Title: Compounds identified in culture extracts of a soil Pseudomonas vranovensis isolate

A Pseudomonas vranovensis strain from Wisconsin soil was cultured at small scale in liquid medium. Its extract, made by methanol solid-phase extraction, was analysed by LC-MS/MS. Compounds were named by library matching of fragment spectra, which names only a minority of the molecules detected.

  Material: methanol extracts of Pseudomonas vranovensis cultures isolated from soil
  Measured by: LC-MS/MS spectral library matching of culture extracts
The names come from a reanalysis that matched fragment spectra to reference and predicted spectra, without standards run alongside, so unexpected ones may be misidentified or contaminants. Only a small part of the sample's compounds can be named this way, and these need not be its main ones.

  cyclo(Tyr-Pro)
  Indole-3-acetaldehyde
  Lumichrome
  Phe-C8:0

The named compounds include the cyclic dipeptide cyclo(Tyr-Pro), the tryptophan metabolite indole-3-acetaldehyde and the riboflavin breakdown product lumichrome. Octanoyl-phenylalanine is an N-acyl amino acid of a kind that bacteria produce.